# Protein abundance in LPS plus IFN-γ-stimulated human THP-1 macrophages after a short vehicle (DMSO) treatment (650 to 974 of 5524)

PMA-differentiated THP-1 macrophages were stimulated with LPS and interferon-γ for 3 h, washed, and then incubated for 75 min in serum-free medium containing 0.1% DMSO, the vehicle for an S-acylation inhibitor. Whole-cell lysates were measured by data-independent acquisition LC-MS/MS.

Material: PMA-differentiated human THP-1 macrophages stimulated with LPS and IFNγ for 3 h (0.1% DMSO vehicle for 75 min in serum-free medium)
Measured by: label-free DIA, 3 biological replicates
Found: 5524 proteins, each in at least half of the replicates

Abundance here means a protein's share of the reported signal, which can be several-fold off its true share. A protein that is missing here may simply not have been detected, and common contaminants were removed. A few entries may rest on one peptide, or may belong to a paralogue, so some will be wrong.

SPCS3 – Signal peptidase complex subunit 3 [P61009] — 240 ppm
PSMB8 – Proteasome subunit beta type-8 [P28062] — 240 ppm
GRHPR – Glyoxylate reductase/hydroxypyruvate reductase [Q9UBQ7] — 240 ppm
NUTF2 – Nuclear transport factor 2 [P61970] — 240 ppm
DHX15 – ATP-dependent RNA helicase DHX15 [O43143] — 240 ppm
PHPT1 – 14 kDa phosphohistidine phosphatase [Q9NRX4] — 240 ppm
ECI1 – Enoyl-CoA delta isomerase 1, mitochondrial [P42126] — 240 ppm
PHB2 – Prohibitin-2 [Q99623] — 240 ppm
APRT – Adenine phosphoribosyltransferase [P07741] — 230 ppm
DSTN – Destrin [P60981] — 230 ppm
PSMC4 – 26S proteasome regulatory subunit 6B [P43686] — 230 ppm
ATP6V0D1 – V-type proton ATPase subunit d 1 [P61421] — 230 ppm
ANXA4 – Annexin A4 [P09525] — 230 ppm
PYGL – Glycogen phosphorylase, liver form [P06737] — 230 ppm
TYMP – Thymidine phosphorylase [P19971] — 230 ppm
PPA1 – Inorganic pyrophosphatase [Q15181] — 230 ppm
SUCLG1 – Succinate--CoA ligase [ADP/GDP-forming] subunit alpha, mitochondrial [P53597] — 230 ppm
TXNDC17 – Thioredoxin domain-containing protein 17 [Q9BRA2] — 230 ppm
ELOB – Elongin-B [Q15370] — 230 ppm
DARS1 – Aspartate--tRNA ligase, cytoplasmic [P14868] — 230 ppm
THRAP3 – Thyroid hormone receptor-associated protein 3 [Q9Y2W1] — 230 ppm
EFTUD2 – 116 kDa U5 small nuclear ribonucleoprotein component [Q15029] — 230 ppm
CHCHD2 – Coiled-coil-helix-coiled-coil-helix domain-containing protein 2 [Q9Y6H1] — 230 ppm
HTATIP2 – Protein HTATIP2 [Q9BUP3] — 220 ppm
FMNL1 – Formin-like protein 1 [O95466] — 220 ppm
NAXE – NAD(P)H-hydrate epimerase [Q8NCW5] — 220 ppm
EIF4A2 – Eukaryotic initiation factor 4A-II [Q14240] — 220 ppm
UBE2D3/UBE2D2 – Ubiquitin-conjugating enzyme E2 D3 [P61077] — 220 ppm
IDH3A – Isocitrate dehydrogenase [NAD] subunit alpha, mitochondrial [P50213] — 220 ppm
VPS35 – Vacuolar protein sorting-associated protein 35 [Q96QK1] — 220 ppm
ATP6V1G1 – V-type proton ATPase subunit G 1 [O75348] — 220 ppm
PACSIN2 – Protein kinase C and casein kinase substrate in neurons protein 2 [Q9UNF0] — 220 ppm
TARDBP – TAR DNA-binding protein 43 [Q13148] — 220 ppm
BZW1 – eIF5-mimic protein 2 [Q7L1Q6] — 220 ppm
DDB1 – DNA damage-binding protein 1 [Q16531] — 220 ppm
LSM4 – U6 snRNA-associated Sm-like protein LSm4 [Q9Y4Z0] — 220 ppm
CCAR2 – Cell cycle and apoptosis regulator protein 2 [Q8N163] — 220 ppm
PYCARD – Apoptosis-associated speck-like protein containing a CARD [Q9ULZ3] — 220 ppm
TOMM40 – Mitochondrial import receptor subunit TOM40 homolog [O96008] — 220 ppm
MAT2A – S-adenosylmethionine synthase isoform type-2 [P31153] — 220 ppm
DNAJC8 – DnaJ homolog subfamily C member 8 [O75937] — 220 ppm
LRRFIP1 – Leucine-rich repeat flightless-interacting protein 1 [Q32MZ4] — 220 ppm
TOR1AIP1 – Torsin-1A-interacting protein 1 [Q5JTV8] — 220 ppm
COPB2 – Coatomer subunit beta' [P35606] — 220 ppm
PSMB4 – Proteasome subunit beta type-4 [P28070] — 210 ppm
VAPB – Vesicle-associated membrane protein-associated protein B/C [O95292] — 210 ppm
SCAMP2 – Secretory carrier-associated membrane protein 2 [O15127] — 210 ppm
PRMT1 – Protein arginine N-methyltransferase 1 [Q99873] — 210 ppm
PSMC1 – 26S proteasome regulatory subunit 4 [P62191] — 210 ppm
PSMD6 – 26S proteasome non-ATPase regulatory subunit 6 [Q15008] — 210 ppm
ATP1B3 – Sodium/potassium-transporting ATPase subunit beta-3 [P54709] — 210 ppm
PSMD11 – 26S proteasome non-ATPase regulatory subunit 11 [O00231] — 210 ppm
SERPINB1 – Leukocyte elastase inhibitor [P30740] — 210 ppm
GNPDA1 – Glucosamine-6-phosphate deaminase 1 [P46926] — 210 ppm
HLA-B – HLA class I histocompatibility antigen, B alpha chain [P01889] — 210 ppm
GRPEL1 – GrpE protein homolog 1, mitochondrial [Q9HAV7] — 210 ppm
VTA1 – Vacuolar protein sorting-associated protein VTA1 homolog [Q9NP79] — 210 ppm
PSMC5 – 26S proteasome regulatory subunit 8 [P62195] — 210 ppm
SF3A1 – Splicing factor 3A subunit 1 [Q15459] — 210 ppm
IDH1 – Isocitrate dehydrogenase [NADP] cytoplasmic [O75874] — 210 ppm
UBE2M – NEDD8-conjugating enzyme Ubc12 [P61081] — 210 ppm
UQCRFS1 – Cytochrome b-c1 complex subunit Rieske, mitochondrial [P47985] — 210 ppm
CSE1L – Exportin-2 [P55060] — 210 ppm
NPEPPS – Puromycin-sensitive aminopeptidase [P55786] — 210 ppm
RAB31 – Ras-related protein Rab-31 [Q13636] — 210 ppm
LAMTOR3 – Ragulator complex protein LAMTOR3 [Q9UHA4] — 210 ppm
MYO9B – Unconventional myosin-IXb [Q13459] — 210 ppm
DYNC1H1 – Cytoplasmic dynein 1 heavy chain 1 [Q14204] — 210 ppm
PSMC6 – 26S proteasome regulatory subunit 10B [P62333] — 210 ppm
CSNK2B – Casein kinase II subunit beta [P67870] — 210 ppm
RAB8A – Ras-related protein Rab-8A [P61006] — 210 ppm
DBNL – Drebrin-like protein [Q9UJU6] — 210 ppm
ETHE1 – Persulfide dioxygenase ETHE1, mitochondrial [O95571] — 200 ppm
TRAP1 – Heat shock protein 75 kDa, mitochondrial [Q12931] — 200 ppm
ZC3HAV1 – Zinc finger CCCH-type antiviral protein 1 [Q7Z2W4] — 200 ppm
API5 – Apoptosis inhibitor 5 [Q9BZZ5] — 200 ppm
MCM5 – DNA replication licensing factor MCM5 [P33992] — 200 ppm
LMNB2 – Lamin-B2 [Q03252] — 200 ppm
ATOX1 – Copper transport protein ATOX1 [O00244] — 200 ppm
CLIC4 – Chloride intracellular channel protein 4 [Q9Y696] — 200 ppm
GBP5 – Guanylate-binding protein 5 [Q96PP8] — 200 ppm
PSMD13 – 26S proteasome non-ATPase regulatory subunit 13 [Q9UNM6] — 200 ppm
ETF1 – Eukaryotic peptide chain release factor subunit 1 [P62495] — 200 ppm
SF3A2 – Splicing factor 3A subunit 2 [Q15428] — 200 ppm
FEN1 – Flap endonuclease 1 [P39748] — 200 ppm
PSMC2 – 26S proteasome regulatory subunit 7 [P35998] — 200 ppm
ACP1 – Low molecular weight phosphotyrosine protein phosphatase [P24666] — 200 ppm
DEK – Protein DEK [P35659] — 200 ppm
EIF4B – Eukaryotic translation initiation factor 4B [P23588] — 200 ppm
PCMT1 – Protein-L-isoaspartate(D-aspartate) O-methyltransferase [P22061] — 200 ppm
EIF3I – Eukaryotic translation initiation factor 3 subunit I [Q13347] — 200 ppm
IVD – Isovaleryl-CoA dehydrogenase, mitochondrial [P26440] — 200 ppm
IGF2R – Cation-independent mannose-6-phosphate receptor [P11717] — 200 ppm
LAMTOR1 – Ragulator complex protein LAMTOR1 [Q6IAA8] — 200 ppm
SCARB2 – Lysosome membrane protein 2 [Q14108] — 200 ppm
FARSB – Phenylalanine--tRNA ligase beta subunit [Q9NSD9] — 200 ppm
MTHFD2 – Bifunctional methylenetetrahydrofolate dehydrogenase/cyclohydrolase, mitochondrial [P13995] — 200 ppm
GARS1 – Glycine--tRNA ligase [P41250] — 200 ppm
CHMP4B – Charged multivesicular body protein 4b [Q9H444] — 200 ppm
HUWE1 – E3 ubiquitin-protein ligase HUWE1 [Q7Z6Z7] — 190 ppm
ITGAM – Integrin alpha-M [P11215] — 190 ppm
AKR1A1 – Aldo-keto reductase family 1 member A1 [P14550] — 190 ppm
ALDH2 – Aldehyde dehydrogenase, mitochondrial [P05091] — 190 ppm
SCCPDH – Saccharopine dehydrogenase-like oxidoreductase [Q8NBX0] — 190 ppm
GLOD4 – Glyoxalase domain-containing protein 4 [Q9HC38] — 190 ppm
PABPN1 – Polyadenylate-binding protein 2 [Q86U42] — 190 ppm
ALDH1B1 – Aldehyde dehydrogenase X, mitochondrial [P30837] — 190 ppm
PDCD5 – Programmed cell death protein 5 [O14737] — 190 ppm
LAMTOR5 – Ragulator complex protein LAMTOR5 [O43504] — 190 ppm
PLOD3 – Multifunctional procollagen lysine hydroxylase and glycosyltransferase LH3 [O60568] — 190 ppm
KCNAB2 – Voltage-gated potassium channel subunit beta-2 [Q13303] — 190 ppm
PSMD1 – 26S proteasome non-ATPase regulatory subunit 1 [Q99460] — 190 ppm
SEC23B – Protein transport protein Sec23B [Q15437] — 190 ppm
TXNRD1 – Thioredoxin reductase 1, cytoplasmic [Q16881] — 190 ppm
CXCL10 – C-X-C motif chemokine 10 [P02778] — 190 ppm
SF3B3 – Splicing factor 3B subunit 3 [Q15393] — 190 ppm
ACO2 – Aconitate hydratase, mitochondrial [Q99798] — 190 ppm
SUGT1 – Protein SGT1 homolog [Q9Y2Z0] — 190 ppm
LPXN – Leupaxin [O60711] — 190 ppm
ADAR – Double-stranded RNA-specific adenosine deaminase [P55265] — 190 ppm
CAPZA2 – F-actin-capping protein subunit alpha-2 [P47755] — 190 ppm
SRPRA – Signal recognition particle receptor subunit alpha [P08240] — 190 ppm
UGP2 – UTP--glucose-1-phosphate uridylyltransferase [Q16851] — 190 ppm
TFRC – Transferrin receptor protein 1 [P02786] — 190 ppm
SF3B1 – Splicing factor 3B subunit 1 [O75533] — 190 ppm
RAB1B – Ras-related protein Rab-1B [Q9H0U4] — 190 ppm
GLUD1 – Glutamate dehydrogenase 1, mitochondrial [P00367] — 190 ppm
GALM – Galactose mutarotase [Q96C23] — 190 ppm
MVD – Diphosphomevalonate decarboxylase [P53602] — 190 ppm
QKI – KH domain-containing RNA-binding protein QKI [Q96PU8] — 180 ppm
FKBP3 – Peptidyl-prolyl cis-trans isomerase FKBP3 [Q00688] — 180 ppm
ECPAS – Proteasome adapter and scaffold protein ECM29 [Q5VYK3] — 180 ppm
M6PR – Cation-dependent mannose-6-phosphate receptor [P20645] — 180 ppm
GART – Trifunctional purine biosynthetic protein adenosine-3 [P22102] — 180 ppm
TIPRL – TIP41-like protein [O75663] — 180 ppm
IPO7 – Importin-7 [O95373] — 180 ppm
MNDA – Myeloid cell nuclear differentiation antigen [P41218] — 180 ppm
MYO1G – Unconventional myosin-Ig [B0I1T2] — 180 ppm
SEC63 – Translocation protein SEC63 homolog [Q9UGP8] — 180 ppm
FCGRT – IgG receptor FcRn large subunit p51 [P55899] — 180 ppm
GSPT2 – Eukaryotic peptide chain release factor GTP-binding subunit ERF3B [Q8IYD1] — 180 ppm
GLS – Glutaminase kidney isoform, mitochondrial [O94925] — 180 ppm
ARHGAP1 – Rho GTPase-activating protein 1 [Q07960] — 180 ppm
TMED7 – Transmembrane emp24 domain-containing protein 7 [Q9Y3B3] — 180 ppm
RARS1 – Arginine--tRNA ligase, cytoplasmic [P54136] — 180 ppm
HLA-A – HLA class I histocompatibility antigen, A alpha chain [P04439] — 180 ppm
NUCB2 – Nucleobindin-2 [P80303] — 180 ppm
SARS1 – Serine--tRNA ligase, cytoplasmic [P49591] — 180 ppm
ILK – Scaffold protein ILK [Q13418] — 180 ppm
ADSS2 – Adenylosuccinate synthetase isozyme 2 [P30520] — 180 ppm
PITPNB – Phosphatidylinositol transfer protein beta isoform [P48739] — 180 ppm
EIF3A – Eukaryotic translation initiation factor 3 subunit A [Q14152] — 180 ppm
RBBP4 – Histone-binding protein RBBP4 [Q09028] — 180 ppm
P3H1 – Prolyl 3-hydroxylase 1 [Q32P28] — 180 ppm
RPE – Ribulose-phosphate 3-epimerase [Q96AT9] — 180 ppm
RAB27A – Ras-related protein Rab-27A [P51159] — 180 ppm
SART3 – Spliceosome associated factor 3, U4/U6 recycling protein [Q15020] — 180 ppm
STT3B – Dolichyl-diphosphooligosaccharide--protein glycosyltransferase subunit STT3B [Q8TCJ2] — 180 ppm
EHD4 – EH domain-containing protein 4 [Q9H223] — 180 ppm
CDV3 – Protein CDV3 homolog [Q9UKY7] — 180 ppm
UBE2L3 – Ubiquitin-conjugating enzyme E2 L3 [P68036] — 180 ppm
EIF3K – Eukaryotic translation initiation factor 3 subunit K [Q9UBQ5] — 180 ppm
PDAP1 – 28 kDa heat- and acid-stable phosphoprotein [Q13442] — 170 ppm
PRKCD – Protein kinase C delta type [Q05655] — 170 ppm
PUF60 – Poly(U)-binding-splicing factor PUF60 [Q9UHX1] — 170 ppm
TFB2M – Dimethyladenosine transferase 2, mitochondrial [Q9H5Q4] — 170 ppm
RAP2C – Ras-related protein Rap-2c [Q9Y3L5] — 170 ppm
NUCB1 – Nucleobindin-1 [Q02818] — 170 ppm
ISG15 – Ubiquitin-like protein ISG15 [P05161] — 170 ppm
COPZ1 – Coatomer subunit zeta-1 [P61923] — 170 ppm
HNRNPH3 – Heterogeneous nuclear ribonucleoprotein H3 [P31942] — 170 ppm
ALCAM – CD166 antigen [Q13740] — 170 ppm
SPCS1 – Signal peptidase complex subunit 1 [Q9Y6A9] — 170 ppm
RPS4Y1 – Small ribosomal subunit protein eS4, Y isoform 1 [P22090] — 170 ppm
MESD – LRP chaperone MESD [Q14696] — 170 ppm
PDCD6 – Programmed cell death protein 6 [O75340] — 170 ppm
UGGT1 – UDP-glucose:glycoprotein glucosyltransferase 1 [Q9NYU2] — 170 ppm
ABCE1 – ATP-binding cassette sub-family E member 1 [P61221] — 170 ppm
CD36 – Platelet glycoprotein 4 [P16671] — 170 ppm
MCFD2 – Multiple coagulation factor deficiency protein 2 [Q8NI22] — 170 ppm
EIF3G – Eukaryotic translation initiation factor 3 subunit G [O75821] — 170 ppm
PSMB9 – Proteasome subunit beta type-9 [P28065] — 170 ppm
CD47 – Leukocyte surface antigen CD47 [Q08722] — 170 ppm
MCM4 – DNA replication licensing factor MCM4 [P33991] — 170 ppm
SUCLG2 – Succinate--CoA ligase [GDP-forming] subunit beta, mitochondrial [Q96I99] — 170 ppm
ZNF207 – BUB3-interacting and GLEBS motif-containing protein ZNF207 [O43670] — 170 ppm
SCAMP3 – Secretory carrier-associated membrane protein 3 [O14828] — 170 ppm
PSMD7 – 26S proteasome non-ATPase regulatory subunit 7 [P51665] — 170 ppm
ERMP1 – Endoplasmic reticulum metallopeptidase 1 [Q7Z2K6] — 170 ppm
DKC1 – H/ACA ribonucleoprotein complex subunit DKC1 [O60832] — 170 ppm
CARHSP1 – Calcium-regulated heat-stable protein 1 [Q9Y2V2] — 170 ppm
CHID1 – Chitinase domain-containing protein 1 [Q9BWS9] — 170 ppm
FCER1G – High affinity immunoglobulin epsilon receptor subunit gamma [P30273] — 170 ppm
DHCR24 – Delta(24)-sterol reductase [Q15392] — 170 ppm
GNB2 – Guanine nucleotide-binding protein G(I)/G(S)/G(T) subunit beta-2 [P62879] — 170 ppm
CIRBP – Cold-inducible RNA-binding protein [Q14011] — 170 ppm
ACOX1 – Peroxisomal acyl-coenzyme A oxidase 1 [Q15067] — 170 ppm
DDX21 – Nucleolar RNA helicase 2 [Q9NR30] — 170 ppm
GCN1 – Stalled ribosome sensor GCN1 [Q92616] — 170 ppm
PLEKHO2 – Pleckstrin homology domain-containing family O member 2 [Q8TD55] — 170 ppm
TMED5 – Transmembrane emp24 domain-containing protein 5 [Q9Y3A6] — 170 ppm
CPT2 – Carnitine O-palmitoyltransferase 2, mitochondrial [P23786] — 170 ppm
RENBP – N-acylglucosamine 2-epimerase [P51606] — 160 ppm
LRRC40 – Leucine-rich repeat-containing protein 40 [Q9H9A6] — 160 ppm
STT3A – Dolichyl-diphosphooligosaccharide--protein glycosyltransferase subunit STT3A [P46977] — 160 ppm
TSPO – Translocator protein [P30536] — 160 ppm
TOP2A – DNA topoisomerase 2-alpha [P11388] — 160 ppm
NDUFB11 – NADH dehydrogenase [ubiquinone] 1 beta subcomplex subunit 11, mitochondrial [Q9NX14] — 160 ppm
LRPAP1 – Alpha-2-macroglobulin receptor-associated protein [P30533] — 160 ppm
GSTM1 – Glutathione S-transferase Mu 1 [P09488] — 160 ppm
ATP5F1E/ATP5F1EP2 – ATP synthase F(1) complex subunit epsilon, mitochondrial [P56381] — 160 ppm
NAMPT – Nicotinamide phosphoribosyltransferase [P43490] — 160 ppm
DYNC1I2 – Cytoplasmic dynein 1 intermediate chain 2 [Q13409] — 160 ppm
TXNDC5 – Thioredoxin domain-containing protein 5 [Q8NBS9] — 160 ppm
LSM2 – U6 snRNA-associated Sm-like protein LSm2 [Q9Y333] — 160 ppm
NDUFB10 – NADH dehydrogenase [ubiquinone] 1 beta subcomplex subunit 10 [O96000] — 160 ppm
EP400 – E1A-binding protein p400 [Q96L91] — 160 ppm
TNFAIP8L2 – Tumor necrosis factor alpha-induced protein 8-like protein 2 [Q6P589] — 160 ppm
MLEC – Malectin [Q14165] — 160 ppm
MRPS7 – Small ribosomal subunit protein uS7m [Q9Y2R9] — 160 ppm
SF3A3 – Splicing factor 3A subunit 3 [Q12874] — 160 ppm
PCNP – PEST proteolytic signal-containing nuclear protein [Q8WW12] — 160 ppm
PSMD4 – 26S proteasome non-ATPase regulatory subunit 4 [P55036] — 160 ppm
DOCK8 – Dedicator of cytokinesis protein 8 [Q8NF50] — 160 ppm
RP2 – Protein XRP2 [O75695] — 160 ppm
RECQL – ATP-dependent DNA helicase Q1 [P46063] — 160 ppm
TXN2 – Thioredoxin, mitochondrial [Q99757] — 160 ppm
PSMB2 – Proteasome subunit beta type-2 [P49721] — 160 ppm
XPO1 – Exportin-1 [O14980] — 160 ppm
CD70 – CD70 antigen [P32970] — 160 ppm
CTSH – Pro-cathepsin H [P09668] — 160 ppm
AKR1B1 – Aldo-keto reductase family 1 member B1 [P15121] — 160 ppm
TOMM70 – Mitochondrial import receptor subunit TOM70 [O94826] — 160 ppm
PGRMC1 – Membrane-associated progesterone receptor component 1 [O00264] — 160 ppm
SLC1A5 – Neutral amino acid transporter B(0) [Q15758] — 160 ppm
CELF2 – CUGBP Elav-like family member 2 [O95319] — 160 ppm
EIF3F – Eukaryotic translation initiation factor 3 subunit F [O00303] — 160 ppm
SPCS2 – Signal peptidase complex subunit 2 [Q15005] — 160 ppm
TRIM25 – E3 ubiquitin/ISG15 ligase TRIM25 [Q14258] — 150 ppm
ATXN2L – Ataxin-2-like protein [Q8WWM7] — 150 ppm
SNRNP200 – U5 small nuclear ribonucleoprotein 200 kDa helicase [O75643] — 150 ppm
PTPN1 – Tyrosine-protein phosphatase non-receptor type 1 [P18031] — 150 ppm
CPPED1 – Serine/threonine-protein phosphatase CPPED1 [Q9BRF8] — 150 ppm
RSU1 – Ras suppressor protein 1 [Q15404] — 150 ppm
DNM2 – Dynamin-2 [P50570] — 150 ppm
PPP1R14B – Protein phosphatase 1 regulatory subunit 14B [Q96C90] — 150 ppm
HSD17B11 – Estradiol 17-beta-dehydrogenase 11 [Q8NBQ5] — 150 ppm
ITGA5 – Integrin alpha-5 [P08648] — 150 ppm
HDAC2 – Histone deacetylase 2 [Q92769] — 150 ppm
RBM39 – RNA-binding protein 39 [Q14498] — 150 ppm
CNP – 2',3'-cyclic-nucleotide 3'-phosphodiesterase [P09543] — 150 ppm
DAZAP1 – DAZ-associated protein 1 [Q96EP5] — 150 ppm
CD63 – CD63 antigen [P08962] — 150 ppm
PPP1R7 – Protein phosphatase 1 regulatory subunit 7 [Q15435] — 150 ppm
EPHX1 – Epoxide hydrolase 1 [P07099] — 150 ppm
STXBP2 – Syntaxin-binding protein 2 [Q15833] — 150 ppm
RBM14 – RNA-binding protein 14 [Q96PK6] — 150 ppm
AGPS – Alkyldihydroxyacetonephosphate synthase, peroxisomal [O00116] — 150 ppm
NAA50 – N-alpha-acetyltransferase 50 [Q9GZZ1] — 150 ppm
SLC16A1 – Monocarboxylate transporter 1 [P53985] — 150 ppm
DIABLO – Diablo IAP-binding mitochondrial protein [Q9NR28] — 150 ppm
MCM3 – DNA replication licensing factor MCM3 [P25205] — 150 ppm
STRAP – Serine-threonine kinase receptor-associated protein [Q9Y3F4] — 150 ppm
UBE2K – Ubiquitin-conjugating enzyme E2 K [P61086] — 150 ppm
MIA3 – Transport and Golgi organization protein 1 homolog [Q5JRA6] — 150 ppm
VPS4B – Vacuolar protein sorting-associated protein 4B [O75351] — 150 ppm
CAB39 – Calcium-binding protein 39 [Q9Y376] — 150 ppm
TAP1 – Antigen peptide transporter 1 [Q03518] — 150 ppm
SEPTIN9 – Septin-9 [Q9UHD8] — 150 ppm
PREP – Prolyl endopeptidase [P48147] — 150 ppm
GM2A – Ganglioside GM2 activator [P17900] — 150 ppm
MON2 – Protein MON2 homolog [Q7Z3U7] — 150 ppm
ADPGK – ADP-dependent glucokinase [Q9BRR6] — 150 ppm
RAB21 – Ras-related protein Rab-21 [Q9UL25] — 150 ppm
SNX6 – Sorting nexin-6 [Q9UNH7] — 150 ppm
EHD1 – EH domain-containing protein 1 [Q9H4M9] — 150 ppm
PRPF40A – Pre-mRNA-processing factor 40 homolog A [O75400] — 150 ppm
RAB6A – Ras-related protein Rab-6A [P20340] — 150 ppm
RAB8B – Ras-related protein Rab-8B [Q92930] — 150 ppm
CSK – Tyrosine-protein kinase CSK [P41240] — 150 ppm
CAMK2D – Calcium/calmodulin-dependent protein kinase type II subunit delta [Q13557] — 150 ppm
SF1 – Splicing factor 1 [Q15637] — 150 ppm
AP1M1 – AP-1 complex subunit mu-1 [Q9BXS5] — 150 ppm
BST1 – ADP-ribosyl cyclase/cyclic ADP-ribose hydrolase 2 [Q10588] — 150 ppm
TMED4 – Transmembrane emp24 domain-containing protein 4 [Q7Z7H5] — 150 ppm
PARVG – Gamma-parvin [Q9HBI0] — 150 ppm
PHF5A – PHD finger-like domain-containing protein 5A [Q7RTV0] — 140 ppm
ELOVL1 – Very long chain fatty acid elongase 1 [Q9BW60] — 140 ppm
ACSL4 – Long-chain-fatty-acid--CoA ligase 4 [O60488] — 140 ppm
CKAP4 – Cytoskeleton-associated protein 4 [Q07065] — 140 ppm
CD33 – Myeloid cell surface antigen CD33 [P20138] — 140 ppm
DDX18 – ATP-dependent RNA helicase DDX18 [Q9NVP1] — 140 ppm
PPP3CA – Protein phosphatase 3 catalytic subunit alpha [Q08209] — 140 ppm
CYB5B – Cytochrome b5 type B [O43169] — 140 ppm
AK1 – Adenylate kinase isoenzyme 1 [P00568] — 140 ppm
NAA10 – N-alpha-acetyltransferase 10 [P41227] — 140 ppm
NAGK – N-acetyl-D-glucosamine kinase [Q9UJ70] — 140 ppm
HMGCL – Hydroxymethylglutaryl-CoA lyase, mitochondrial [P35914] — 140 ppm
TAP2 – Antigen peptide transporter 2 [Q03519] — 140 ppm
CEPT1 – Choline/ethanolaminephosphotransferase 1 [Q9Y6K0] — 140 ppm
NRAS – GTPase NRas [P01111] — 140 ppm
SH3GLB1 – Endophilin-B1 [Q9Y371] — 140 ppm
MAP4 – Microtubule-associated protein 4 [P27816] — 140 ppm
IST1 – IST1 homolog [P53990] — 140 ppm
SEC11A – Signal peptidase complex catalytic subunit SEC11A [P67812] — 140 ppm
BTF3 – Transcription factor BTF3 [P20290] — 140 ppm
RANGAP1 – Ran GTPase-activating protein 1 [P46060] — 140 ppm
KPNA2 – Importin subunit alpha-1 [P52292] — 140 ppm
TBCB – Tubulin-folding cofactor B [Q99426] — 140 ppm
MAP1S – Microtubule-associated protein 1S [Q66K74] — 140 ppm
NUP155 – Nuclear pore complex protein Nup155 [O75694] — 140 ppm
TFG – Protein TFG [Q92734] — 140 ppm
ATP2B1 – Plasma membrane calcium-transporting ATPase 1 [P20020] — 140 ppm
NENF – Neudesin [Q9UMX5] — 140 ppm
DDX1 – ATP-dependent RNA helicase DDX1 [Q92499] — 140 ppm
IPO5 – Importin-5 [O00410] — 140 ppm
PSMD12 – 26S proteasome non-ATPase regulatory subunit 12 [O00232] — 140 ppm
RASA4 – Ras GTPase-activating protein 4 [O43374] — 140 ppm
STOML2 – Stomatin-like protein 2, mitochondrial [Q9UJZ1] — 140 ppm
NDRG2 – Protein NDRG2 [Q9UN36] — 140 ppm
CERS2 – Ceramide synthase 2 [Q96G23] — 140 ppm
SUCLA2 – Succinate--CoA ligase [ADP-forming] subunit beta, mitochondrial [Q9P2R7] — 140 ppm
NT5DC2 – 5'-nucleotidase domain-containing protein 2 [Q9H857] — 140 ppm
AIFM1 – Apoptosis-inducing factor 1, mitochondrial [O95831] — 140 ppm
CELF1 – CUGBP Elav-like family member 1 [Q92879] — 140 ppm